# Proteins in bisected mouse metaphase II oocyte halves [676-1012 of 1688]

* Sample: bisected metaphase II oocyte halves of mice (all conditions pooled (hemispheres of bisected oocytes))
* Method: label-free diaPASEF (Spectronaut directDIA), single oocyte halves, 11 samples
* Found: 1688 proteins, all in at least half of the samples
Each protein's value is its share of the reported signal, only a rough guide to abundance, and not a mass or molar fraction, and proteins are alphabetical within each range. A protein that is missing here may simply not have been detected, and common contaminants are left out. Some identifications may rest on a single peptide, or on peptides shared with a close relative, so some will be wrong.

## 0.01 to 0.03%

* Abcf3
* Acadl
* Acbd3
* Aco2
* Acot13
* Acot7
* Actr1a
* Ada
* Adam10
* Adh5
* Adprh
* Afdn
* Ahcyl2/Ahcyl1
* Ahnak
* Aimp1
* Aip
* Akr1b10
* Alyref
* Ap2a1
* Ap2b1
* Arcn1
* Arpc1b
* Arpc5l
* Arpp19
* Atad1
* Atg16l1
* Atic
* Atl1
* Atp2c1
* Atp5mk
* Atp5pf
* Atp6ap2
* Atp6v0d1
* Atp6v1c1
* Atp6v1f
* Atp6v1h
* Atxn2l
* Bcap31
* Bola2
* Bub3
* C3
* Ca3
* Calb1
* Calu
* Camk2g
* Capzb
* Cat
* Ccdc117
* Cct6b
* Chchd3
* Chil3
* Cisd1
* Ckap5
* Clic4
* Clpb
* Col1a1
* Col6a3
* Copg2
* Copz1
* Coro1a
* Coro1b
* Coro1c
* Cpt2
* Crk
* Csad
* Cse1l
* Csnk1a1
* Csrp1
* Cyb5a
* Cyb5b
* Dbi
* Dctpp1
* Dcun1d1
* Ddi2
* Ddx1
* Ddx17
* Ddx3x
* Ddx5
* Dhfr
* Dhodh
* Dhrs1
* Dhx9
* Dlat
* Dstn
* Echs1
* Ecm1
* Eef2k
* Eif2s2
* Eif3a
* Eif3b
* Eif3e
* Eif4a3
* Eif4e
* Etfb
* Fabp5
* Fam151a
* Fam162a
* Fam3c
* Fasn
* Fbxw22
* Fdft1
* Fip1l1
* Fis1
* Fkbp4
* Fscn1
* Ftl1
* G3bp1
* Ganab
* Gbe1
* Glmn
* Glrx3
* Glrx5
* Gmps
* Gng12
* Gnl3
* Grhpr
* Gsn
* H2bc21/H2bc26/H2bu2
* Hal
* Hdac2
* Hdlbp
* Hnrnpab
* Hnrnpc
* Hnrnpd
* Hnrnph2
* Hnrnph3
* Hnrnpl
* Hook1
* Hpcal1/Hpca/Ncald
* Hspa4l
* Iars1
* Igf2bp3
* Ilf2
* Iqgap1
* Isyna1
* Itsn2
* Jpt1
* Kgd4
* Kpna7
* Krt19
* Krt7
* Lamb1
* Lasp1
* Lbr
* Lcmt1
* Ldhd
* Lgals3
* Lman1
* Lonp1
* Lpcat1
* Lrg1
* Lsm2
* Mad2l1
* Magoh/Magohb
* Map2k4
* Map4
* Mapre1
* Mat2a
* Me1
* Me2
* Mettl7a3
* Mlec
* Mms19
* Msn
* Mycbp
* Myl11
* Myo5b
* Naa35
* Nampt
* Nars1
* Nccrp1
* Nceh1
* Ndufa8
* Ndufs1
* Nlrp4a
* Nlrp4e
* Nnmt
* Npepps
* Nqo1
* Nup35
* Nutf2
* Oat
* Ogdhl
* Oosp3
* Osbpl8
* Oxct1
* Pank2
* Pbdc1
* Pc
* Pcbd2
* Pdcd2l
* Pdcd6
* Pdia5
* Pdxdc1
* Pex11b
* Pex14
* Pfdn5
* Pfdn6
* Pgam5
* Pgd
* Pgp
* Pgrmc1
* Phgdh
* Pitrm1
* Plec
* Plin3
* Pmpca
* Pole3
* Polr2d
* Por
* Ppp1ca
* Ppp1r7
* Prc1
* Prdx4
* Psma4
* Psmb1
* Psmb2
* Psmc2
* Psmd11
* Psmd13
* Psmd3
* Psmd8
* QNG1
* Rab10
* Rab4a
* Rab5b
* Rab6a
* Rab9a
* Rac1
* Rbm14
* Rdh11
* Reep2
* Reep5
* Rfk
* Rfpl4a
* Rhot2
* Rpa1
* Rpl18a
* Rpl21
* Rpl30
* Rpl36
* Rpl37a
* Rplp0
* Rps10
* Rps17
* Rps21
* Rps27l
* Rps28
* Rraga
* Rtn3
* RTRAF
* Ruvbl1
* Ruvbl2
* Sacm1l
* Samm50
* Sart3
* Scamp5
* Scfd1
* Sdf2
* Sdha
* Sec13
* Sec22b
* Septin2
* Sfpq
* Slc12a9
* Slc25a1
* Slc25a35
* Slc45a3
* Snrnp70
* Snx12
* Snx3
* Sod2
* Spcs2
* Spcs3
* Srm
* Ssr1
* Ssrp1
* Stbd1
* Stt3a
* Stt3b
* Stub1
* Suclg1
* Supt16h
* Syf2
* Taldo1
* Tars1
* Tbcd
* Tcea1
* Tdrkh
* Tfam
* Timm10
* Timm44
* Tln1
* Tm9sf3
* Tmed2
* Tmed3
* Tmem41b
* Tmem43
* Tnpo1
* Tpp2
* Ttc9c
* Tusc3
* Txnl1
* Txnrd1
* U2af2
* Uba2
* Ube2s
* Ubl4a
* Ubr4
* Ubxn1
* Uggt1
* Uso1
* Usp15
* Vac14
* Vamp3
* Vbp1
* Vcl
* Vdac1
* Vma12
* Wdr5
* Xpo7
* Zfp57
* Zp3
* Zw10

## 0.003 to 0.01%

* Akr1b8
* Arih1
* Bod1
* Cmpk1
* Dpy30
* Fpgs
* Hars1
* Hnrnph1
* Ptpn11
* Slc39a8
* Snd1
* Srsf6
* Ube2h